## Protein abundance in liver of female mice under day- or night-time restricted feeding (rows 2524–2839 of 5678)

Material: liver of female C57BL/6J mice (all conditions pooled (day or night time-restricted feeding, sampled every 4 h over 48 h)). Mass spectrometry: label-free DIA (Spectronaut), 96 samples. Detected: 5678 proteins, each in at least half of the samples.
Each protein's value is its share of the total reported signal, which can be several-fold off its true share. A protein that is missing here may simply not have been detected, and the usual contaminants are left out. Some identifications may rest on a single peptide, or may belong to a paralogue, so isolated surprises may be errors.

Dysferlin (Dysf): 9.5 ppm
Small nuclear ribonucleoprotein E (Snrpe): 9.5 ppm
Carbohydrate-responsive element-binding protein (Mlxipl): 9.5 ppm
Elongator complex protein 1 (Elp1): 9.5 ppm
Thimet oligopeptidase (Thop1): 9.5 ppm
Oxidoreductase NAD-binding domain-containing protein 1 (Oxnad1): 9.5 ppm
ER membrane protein complex subunit 6 (Emc6): 9.5 ppm
Signal peptidase complex subunit 2 (Spcs2): 9.5 ppm
Dynein light chain roadblock-type 1 (Dynlrb1): 9.5 ppm
Superkiller complex protein 3 (Skic3): 9.5 ppm
COP9 signalosome complex subunit 7a (Cops7a): 9.5 ppm
Serine/threonine-protein kinase A-Raf (Araf): 9.4 ppm
Quinone oxidoreductase-like protein 1 (Cryzl1): 9.4 ppm
Insulin-like growth factor-binding protein complex acid labile subunit (Igfals): 9.4 ppm
Mitochondrial disaggregase (Clpb): 9.4 ppm
Protein phosphatase 3 catalytic subunit alpha (Ppp3ca): 9.4 ppm
Exosome RNA helicase MTR4 (Mtrex): 9.4 ppm
Serine/threonine-protein kinase 24 (Stk24): 9.4 ppm
Small ribosomal subunit protein uS5m (Mrps5): 9.4 ppm
Desmocollin-2 (Dsc2): 9.4 ppm
Exosome complex exonuclease RRP44 (Dis3): 9.4 ppm
N-acetyl-D-glucosamine kinase (Nagk): 9.4 ppm
Inositol polyphosphate 1-phosphatase (Inpp1): 9.4 ppm
UDP-N-acetylhexosamine pyrophosphorylase (Uap1): 9.4 ppm
Acyl-coenzyme A thioesterase THEM4 (Them4): 9.4 ppm
5'-3' exonuclease PLD4 (Pld4): 9.3 ppm
Acetyl-coenzyme A transporter 1 (Slc33a1): 9.3 ppm
Probable arginine--tRNA ligase, mitochondrial (Rars2): 9.3 ppm
Decorin (Dcn): 9.3 ppm
5'-AMP-activated protein kinase subunit gamma-1 (Prkag1): 9.3 ppm
RNA-binding protein 14 (Gm21992): 9.3 ppm
Vinexin (Sorbs3): 9.3 ppm
Squalene synthase (Fdft1): 9.3 ppm
Coronin-1A (Coro1a): 9.3 ppm
Vacuolar protein-sorting-associated protein 36 (Vps36): 9.3 ppm
Protein argonaute-1 (Ago1): 9.2 ppm
Microtubule-associated protein RP/EB family member 3 (Mapre3): 9.2 ppm
Cytoskeleton-associated protein 5 (Ckap5): 9.2 ppm
Ubiquitin-protein ligase E3A (Ube3a): 9.2 ppm
Proteasome subunit beta type-7 (Psmb7): 9.2 ppm
Translation initiation factor eIF2B subunit gamma (Eif2b3): 9.2 ppm
Eukaryotic translation initiation factor 3 subunit J-A (Eif3j1/Eif3j2): 9.2 ppm
Long-chain-fatty-acid--CoA ligase ACSBG2 (Acsbg2): 9.2 ppm
Calcium-independent phospholipase A2-gamma (Pnpla8): 9.2 ppm
WD repeat-containing protein 81 (Wdr81): 9.2 ppm
Vasodilator-stimulated phosphoprotein (Vasp): 9.1 ppm
Plasma membrane calcium-transporting ATPase 2 (Atp2b2): 9.1 ppm
14-3-3 protein theta (Ywhaq): 9.1 ppm
Dual specificity protein phosphatase 23 (Dusp23): 9.1 ppm
Eukaryotic translation initiation factor 3 subunit K (Eif3k): 9.1 ppm
Guanine nucleotide exchange factor MSS4 (Rabif): 9.1 ppm
Rho-associated protein kinase 2 (Rock2): 9.1 ppm
Chemokine subfamily B Cys-X-Cys (Ppbp): 9.1 ppm
Laminin subunit beta-2 (Lamb2): 9.1 ppm
Large ribosomal subunit protein mL62 (Mrpl58): 9 ppm
Stabilin-1 (Stab1): 9 ppm
Protein-glucosylgalactosylhydroxylysine glucosidase (Pgghg): 9 ppm
Serine/threonine-protein phosphatase 6 regulatory subunit 1 (Ppp6r1): 9 ppm
E3 ubiquitin-protein ligase TRIP12 (Trip12): 9 ppm
Echinoderm microtubule-associated protein-like 4 (Eml4): 9 ppm
SCY1-like protein 2 (Scyl2): 9 ppm
Cullin-5 (Cul5): 9 ppm
KH domain-containing, RNA-binding, signal transduction-associated protein 1 (Khdrbs1): 9 ppm
Signal recognition particle 19 kDa protein (Srp19): 9 ppm
Guanylate-binding protein 7 (Gbp7): 8.9 ppm
Cullin-3 (Cul3): 8.9 ppm
Intersectin-2 (Itsn2): 8.9 ppm
Eukaryotic translation initiation factor 1A (Eif1a): 8.9 ppm
Enhancer of mRNA-decapping protein 4 (Edc4): 8.9 ppm
E3 ubiquitin-protein ligase HECTD3 (Hectd3): 8.9 ppm
Proliferating cell nuclear antigen (Pcna): 8.9 ppm
Phosphoacetylglucosamine mutase (Pgm3): 8.8 ppm
V-type proton ATPase 116 kDa subunit a 1 (Atp6v0a1): 8.8 ppm
Myeloid-derived growth factor (Mydgf): 8.8 ppm
ATP-dependent translocase ABCB1 (Abcb1a): 8.8 ppm
Etoposide-induced protein 2.4 (Ei24): 8.8 ppm
Sideroflexin-5 (Sfxn5): 8.8 ppm
Cyp4f15 protein (Cyp4f15): 8.8 ppm
Nuclear pore complex protein Nup50 (Nup50): 8.8 ppm
Intercellular adhesion molecule 1 (Icam1): 8.8 ppm
Protein VAC14 homolog (Vac14): 8.8 ppm
Translocation protein SEC62 (Sec62): 8.8 ppm
Phosphatidylglycerophosphatase and protein-tyrosine phosphatase 1 (Ptpmt1): 8.8 ppm
Transferrin receptor protein 1 (Tfrc): 8.7 ppm
Leucine-rich HEV glycoprotein (Lrg1): 8.7 ppm
Pre-rRNA-processing protein TSR2 homolog (Tsr2): 8.7 ppm
ERO1-like protein alpha (Ero1a): 8.7 ppm
Mitochondrial nicotinamide adenine dinucleotide transporter SLC25A51 (Slc25a51): 8.7 ppm
Mitogen-activated protein kinase 14 (Mapk14): 8.7 ppm
Thioredoxin-related transmembrane protein 1 (Tmx1): 8.7 ppm
Lysophosphatidylserine lipase ABHD12 (Abhd12): 8.7 ppm
Dystroglycan 1 (Dag1): 8.7 ppm
Large ribosomal subunit protein mL45 (Mrpl45): 8.6 ppm
18 kDa Sin3-associated polypeptide (Sap18): 8.6 ppm
Ataxin 2-like (Atxn2l): 8.6 ppm
Reticulon-3 (Rtn3): 8.6 ppm
CD81 antigen (Cd81): 8.6 ppm
Translation initiation factor IF-2, mitochondrial (Mtif2): 8.6 ppm
Thioredoxin reductase-like selenoprotein T (Selenot): 8.6 ppm
Zinc finger CCCH domain-containing protein 14 (Zc3h14): 8.6 ppm
Isochorismatase domain-containing protein 2B (Isoc2b): 8.6 ppm
Polyadenylate-binding protein-interacting protein 1 (Paip1): 8.6 ppm
Exportin-5 (Xpo5): 8.6 ppm
Serine/threonine-protein phosphatase 2A 56 kDa regulatory subunit (Ppp2r5d): 8.6 ppm
Phosphorylase b kinase regulatory subunit alpha, liver isoform (Phka2): 8.6 ppm
NEDD8-activating enzyme E1 catalytic subunit (Uba3): 8.6 ppm
Multiple inositol polyphosphate phosphatase 1 (Minpp1): 8.5 ppm
Electron transfer flavoprotein regulatory factor 1 (Etfrf1): 8.5 ppm
Probable cysteine--tRNA ligase, mitochondrial (Cars2): 8.5 ppm
Inverted formin-2 (Inf2): 8.5 ppm
VPS35 endosomal protein-sorting factor-like (Vps35l): 8.5 ppm
Exportin-T (Xpot): 8.5 ppm
Influenza virus NS1A-binding protein homolog (Ivns1abp): 8.5 ppm
Ubiquitin carboxyl-terminal hydrolase 15 (Usp15): 8.5 ppm
Acylglycerol kinase, mitochondrial (Agk): 8.5 ppm
Vacuolar protein sorting-associated protein 26B (Vps26b): 8.4 ppm
Large ribosomal subunit protein bL19m (Mrpl19): 8.4 ppm
Liprin-beta-1 (Ppfibp1): 8.4 ppm
C-terminal-binding protein 1 (Ctbp1): 8.4 ppm
Long-chain fatty acid transport protein 4 (Slc27a4): 8.4 ppm
Ankycorbin (Rai14): 8.4 ppm
Protein disulfide isomerase Creld1 (Creld1): 8.3 ppm
Methionine aminopeptidase 2 (Metap2): 8.3 ppm
Fatty acid desaturase 6 (Fads6): 8.3 ppm
Peptidyl-prolyl cis-trans isomerase FKBP1A (Fkbp1a): 8.3 ppm
SUMO-activating enzyme subunit 1 (Sae1): 8.3 ppm
Son DNA binding protein (Son): 8.3 ppm
Large ribosomal subunit protein uL14m (Mrpl14): 8.3 ppm
Predicted gene, 17949 (Gm17949): 8.3 ppm
Synaptojanin-2-binding protein (Synj2bp): 8.3 ppm
Mitoguardin 2 (Miga2): 8.3 ppm
Galectin-8 (Lgals8): 8.3 ppm
Transcription factor p65 (Rela): 8.3 ppm
Cytosolic 5'-nucleotidase 3A (Nt5c3a): 8.3 ppm
Inositol hexakisphosphate and diphosphoinositol-pentakisphosphate kinase 2 (Ppip5k2): 8.3 ppm
Rab3 GTPase-activating protein catalytic subunit (Rab3gap1): 8.3 ppm
Phospholipid-transporting ATPase ABCA1 (Abca1): 8.3 ppm
Apolipoprotein C-IV (Apoc4): 8.3 ppm
Presenilin-associated rhomboid-like protein, mitochondrial (Parl): 8.3 ppm
Histone-binding protein RBBP4 (Rbbp4): 8.2 ppm
Alsin (Als2): 8.2 ppm
NFX1-type zinc finger-containing protein 1 (Znfx1): 8.2 ppm
Large ribosomal subunit protein mL66 (Mrps18a): 8.2 ppm
RNA-binding protein with multiple splicing 2 (Rbpms2): 8.2 ppm
Leukocyte elastase inhibitor (Serpinb9): 8.2 ppm
Rho guanine nucleotide exchange factor 10-like protein (Arhgef10l): 8.2 ppm
Peptidyl-prolyl cis-trans isomerase FKBP11 (Fkbp11): 8.2 ppm
Actin-binding LIM protein 1 (Ablim1): 8.2 ppm
Dual specificity protein phosphatase 3 (Dusp3): 8.2 ppm
Large ribosomal subunit protein mL46 (Mrpl46): 8.2 ppm
HBS1-like protein (Hbs1l): 8.2 ppm
AH receptor-interacting protein (Aip): 8.2 ppm
Glucose-6-phosphatase catalytic subunit 1 (G6pc1): 8.1 ppm
Large ribosomal subunit protein bL21m (Mrpl21): 8.1 ppm
Zinc phosphodiesterase ELAC protein 2 (Elac2): 8.1 ppm
Plexin-B1 (Plxnb1): 8.1 ppm
WD repeat-containing protein 91 (Wdr91): 8.1 ppm
Laminin subunit gamma-1 (Lamc1): 8.1 ppm
Fibrillin-1 (Fbn1): 8.1 ppm
Vesicle transport through interaction with t-SNAREs homolog 1B (Vti1b): 8.1 ppm
Cleavage and polyadenylation specificity factor subunit 1 (Cpsf1): 8.1 ppm
Complement C1s-1 subcomponent (C1s1): 8 ppm
Myosin-10 (Myh10): 8 ppm
Ubiquitin carboxyl-terminal hydrolase 39 (Usp39): 8 ppm
Complement factor H-related 4 (Cfhr4): 8 ppm
Protein mono-ADP-ribosyltransferase PARP12 (Parp12): 8 ppm
Supervillin (Svil): 8 ppm
FAS-associated factor 1 (Faf1): 8 ppm
Rab-interacting lysosomal protein (Rilp): 8 ppm
PITH domain-containing protein 1 (Pithd1): 8 ppm
cGMP-inhibited 3',5'-cyclic phosphodiesterase 3B (Pde3b): 8 ppm
G-rich sequence factor 1 (Grsf1): 8 ppm
PRKC apoptosis WT1 regulator protein (Pawr): 8 ppm
Dehydrogenase/reductase 7 like 1 (Dhrs7l): 8 ppm
Huntingtin-interacting protein 1-related protein (Hip1r): 8 ppm
TBC1 domain family member 9B (Tbc1d9b): 7.9 ppm
Steroid hormone receptor ERR1 (Esrra): 7.9 ppm
Transcription initiation factor TFIID subunit 5 (Taf5): 7.9 ppm
TBC1 domain family member 15 (Tbc1d15): 7.9 ppm
Antigen-presenting glycoprotein CD1d1 (Cd1d1): 7.9 ppm
Protein arginine N-methyltransferase 5 (Prmt5): 7.9 ppm
ATPase inhibitor, mitochondrial (Atp5if1): 7.9 ppm
Phosphatidylcholine-sterol acyltransferase (Lcat): 7.9 ppm
Arf-GAP with dual PH domain-containing protein 2 (Adap2): 7.9 ppm
Synaptophysin-like protein 1 (Sypl1): 7.9 ppm
Zinc finger, ZZ-type with EF hand domain 1 (Zzef1): 7.9 ppm
Ras-related protein Rab-5A (Rab5a): 7.9 ppm
Tight junction protein ZO-3 (Tjp3): 7.9 ppm
Nuclear pore complex protein Nup153 (Nup153): 7.9 ppm
Target of Myb1 membrane trafficking protein (Tom1): 7.9 ppm
CCA tRNA nucleotidyltransferase 1, mitochondrial (Trnt1): 7.8 ppm
Single-stranded DNA-binding protein, mitochondrial (Ssbp1): 7.8 ppm
Adaptin ear-binding coat-associated protein 1 (Necap1): 7.8 ppm
Neuroblastoma amplified sequence (Nbas): 7.8 ppm
Malectin (Mlec): 7.8 ppm
WASH complex subunit 2 (Washc2): 7.8 ppm
Cytochrome P450 (Cyp2a22): 7.8 ppm
Pleckstrin homology domain containing, family A member 6 (Plekha6): 7.8 ppm
Myotubularin-related protein 5 (Sbf1): 7.8 ppm
Predicted gene, EG434674 (Slc22a28): 7.8 ppm
Receptor-type tyrosine-protein phosphatase F (Ptprf): 7.8 ppm
U4/U6 small nuclear ribonucleoprotein Prp31 (Prpf31): 7.8 ppm
E3 ubiquitin-protein ligase MARCHF5 (Marchf5): 7.8 ppm
Actin-like protein 6A (Actl6a): 7.8 ppm
Inter-alpha-trypsin inhibitor heavy chain H1 (Itih1): 7.7 ppm
Endothelin-converting enzyme 1 (Ece1): 7.7 ppm
Guanylate cyclase soluble subunit alpha-1 (Gucy1a1): 7.7 ppm
FMR1-interacting protein NUFIP2 (Nufip2): 7.7 ppm
Nuclear pore complex protein Nup98-Nup96 (Nup98): 7.7 ppm
Armadillo repeat-containing protein 1 (Armc1): 7.7 ppm
Apolipoprotein N (Apon): 7.7 ppm
Sodium-coupled neutral amino acid transporter 4 (Slc38a4): 7.7 ppm
Ras-related protein Rab-8B (Rab8b): 7.7 ppm
Small ribosomal subunit protein bS1m (Mrps28): 7.7 ppm
Pre-mRNA-processing factor 6 (Prpf6): 7.7 ppm
Dihydropyrimidinase-like 3 (Dpysl3): 7.7 ppm
Protein PML (Pml): 7.7 ppm
Protein FAM98A (Fam98a): 7.7 ppm
Mitochondrial chaperone BCS1 (Bcs1l): 7.7 ppm
Epithelial splicing regulatory protein 2 (Esrp2): 7.7 ppm
LIM and senescent cell antigen-like-containing domain protein 2 (Lims2): 7.7 ppm
Immunity-related GTPase family M protein 2 (Irgm2): 7.7 ppm
Large ribosomal subunit protein uL18m (Mrpl18): 7.7 ppm
DBF4-type zinc finger-containing protein 2 homolog (Zdbf2): 7.7 ppm
PEST proteolytic signal-containing nuclear protein (Pcnp): 7.6 ppm
Small ribosomal subunit protein bS16m (Mrps16): 7.6 ppm
GTP-binding protein Rheb (Rheb): 7.6 ppm
U4/U6 small nuclear ribonucleoprotein Prp4 (Prpf4): 7.6 ppm
TBC domain-containing protein kinase-like protein (Tbck): 7.6 ppm
Vacuolar protein sorting 13D (Vps13d): 7.6 ppm
FERM, ARHGEF and pleckstrin domain-containing protein 1 (Farp1): 7.6 ppm
GATA zinc finger domain containing 2A (Gatad2a): 7.6 ppm
Peroxisomal membrane protein 11B (Pex11b): 7.6 ppm
ELKS/Rab6-interacting/CAST family member 1 (Erc1): 7.6 ppm
Junctional adhesion molecule A (F11r): 7.6 ppm
FYVE and coiled-coil domain-containing protein 1 (Fyco1): 7.6 ppm
Shootin-1 (Shtn1): 7.6 ppm
Superkiller complex protein 2 (Skic2): 7.6 ppm
Syntaxin-12 (Stx12): 7.6 ppm
Alpha-adducin (Add1): 7.6 ppm
Inhibitor of nuclear factor kappa-B kinase subunit beta (Ikbkb): 7.6 ppm
Large ribosomal subunit protein uL29m (Mrpl47): 7.6 ppm
Enhancer of rudimentary homolog (Erh): 7.6 ppm
N(6)-L-threonylcarbamoyladenine synthase (Osgep): 7.6 ppm
Putative RNA-binding protein Luc7-like 2 (Luc7l2): 7.6 ppm
Serine--tRNA ligase, mitochondrial (Sars2): 7.5 ppm
BolA-like protein 2 (Bola2): 7.5 ppm
Costars family protein ABRACL (Abracl): 7.5 ppm
Sphingomyelin phosphodiesterase 2 (Smpd2): 7.5 ppm
Protein SCO1 homolog, mitochondrial (Sco1): 7.5 ppm
ABC-type organic anion transporter ABCA8B (Abca8b): 7.5 ppm
Sorting nexin-6 (Snx6): 7.5 ppm
Coiled-coil domain-containing protein 124 (Ccdc124): 7.5 ppm
Importin subunit alpha-3 (Kpna4): 7.4 ppm
E3 ubiquitin-protein ligase Itchy (Itch): 7.4 ppm
Elongin-B (Elob): 7.4 ppm
Heparin cofactor 2 (Serpind1): 7.4 ppm
Tubulointerstitial nephritis antigen-like (Tinagl1): 7.4 ppm
Nucleolar protein 1 (Nop2): 7.4 ppm
Guanine nucleotide-binding protein G(I)/G(S)/G(T) subunit beta-1 (Gnb1): 7.4 ppm
Peroxisomal acyl-coenzyme A oxidase 3 (Acox3): 7.4 ppm
Transgelin (Tagln): 7.4 ppm
Tyrosine-protein phosphatase non-receptor type 11 (Ptpn11): 7.4 ppm
Protein diaphanous homolog 2 (Diaph2): 7.4 ppm
Rho-associated protein kinase 1 (Rock1): 7.3 ppm
BRISC complex subunit Abraxas 2 (Abraxas2): 7.3 ppm
Vacuolar protein sorting-associated protein 28 homolog (Vps28): 7.3 ppm
Ubiquitin carboxyl-terminal hydrolase 7 (Usp7): 7.3 ppm
G3X9R9: 7.3 ppm
Regulation of nuclear pre-mRNA domain-containing protein 1B (Rprd1b): 7.3 ppm
Glycolipid transfer protein domain-containing protein 2 (Gltpd2): 7.3 ppm
E3 ubiquitin-protein ligase ZNF598 (Znf598): 7.3 ppm
X-ray repair cross-complementing protein 5 (Xrcc5): 7.3 ppm
Fructose-bisphosphate aldolase C (Aldoc): 7.3 ppm
NmrA-like family domain-containing protein 1 (Nmral1): 7.3 ppm
Surfeit locus protein 1 (Surf1): 7.3 ppm
Protein-L-isoaspartate(D-aspartate) O-methyltransferase (Pcmt1): 7.3 ppm
Treacle protein (Tcof1): 7.3 ppm
Microtubule-associated protein 1 light chain 3 beta (Map1lc3b): 7.2 ppm
Probable thioesterase PNKD (Pnkd): 7.2 ppm
Aspartoacylase (Aspa): 7.2 ppm
Major intrinsically disordered NOTCH2-binding receptor 1-like homolog (Minar2): 7.2 ppm
Choline/ethanolamine kinase (Chkb): 7.2 ppm
Transcriptional coactivator YAP1 (Yap1): 7.2 ppm
Regulator of chromosome condensation (Rcc1): 7.2 ppm
Cytosolic purine 5'-nucleotidase (Nt5c2): 7.2 ppm
Focal adhesion kinase 1 (Ptk2): 7.2 ppm
Ubiquitin-like protein 4A (Ubl4a): 7.2 ppm
Inhibitor of nuclear factor kappa-B kinase subunit alpha (Chuk): 7.2 ppm
Importin-4 (Ipo4): 7.1 ppm
Phosphorylase b kinase gamma catalytic chain, liver/testis isoform (Phkg2): 7.1 ppm
DnaJ homolog subfamily C member 7 (Dnajc7): 7.1 ppm
Ras-related C3 botulinum toxin substrate 2 (Rac2): 7.1 ppm
SWI/SNF complex subunit SMARCC2 (Smarcc2): 7.1 ppm
Immediate early response 3-interacting protein 1 (Ier3ip1): 7.1 ppm
Acyl-coenzyme A diphosphatase FITM2 (Fitm2): 7.1 ppm
ADP-ribosylhydrolase ARH3 (Adprs): 7.1 ppm
Cytoplasmic dynein 1 intermediate chain 2 (Dync1i2): 7.1 ppm
U6 snRNA-associated Sm-like protein LSm7 (Lsm7): 7.1 ppm
Guanine nucleotide-binding protein G(I)/G(S)/G(O) subunit gamma-12 (Gng12): 7.1 ppm
Exocyst complex component 2 (Exoc2): 7.1 ppm
Beta-1,4 N-acetylgalactosaminyltransferase 1 (B4galnt1): 7.1 ppm
Antigen peptide transporter 2 (Tap2): 7.1 ppm
HCLS1-associated protein X-1 (Hax1): 7.1 ppm
pre-mRNA 3' end processing protein WDR33 (Wdr33): 7.1 ppm
NudC domain-containing protein 1 (Nudcd1): 7.1 ppm
Anti-colorectal carcinoma light chain (Q7TS98): 7.1 ppm
ER membrane protein complex subunit 4 (Emc4): 7.1 ppm
Phosphoinositide 3-kinase regulatory subunit 4 (Pik3r4): 7.1 ppm
Eukaryotic translation initiation factor 2D (Eif2d): 7 ppm
Mitochondrial adenyl nucleotide antiporter SLC25A25 (Slc25a25): 7 ppm
Integrin alpha-V (Itgav): 7 ppm
Large ribosomal subunit protein uL16m (Mrpl16): 7 ppm
Transport and Golgi organization 2 homolog (Tango2): 7 ppm
Sorting nexin-27 (Snx27): 7 ppm
AP2-associated protein kinase 1 (Aak1): 7 ppm